## 5564640 Uncharacterized protein, Aedes aegypti

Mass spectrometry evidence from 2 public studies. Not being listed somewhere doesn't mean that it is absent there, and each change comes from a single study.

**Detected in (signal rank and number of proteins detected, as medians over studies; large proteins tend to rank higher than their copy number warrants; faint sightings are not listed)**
Aag-2 cells  no. 600 of 1400 (1 study)
Aag-2 cells (Aedes aegypti with Chikungunya virus)  no. 610 of 1300 (1 study)
testis (Aedes aegypti with Wolbachia pipientis)  no. 1100 of 2400 (1 study)

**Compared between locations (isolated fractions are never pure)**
Aedes aegypti | early embryo vs testis | 6.6x lower (n=3)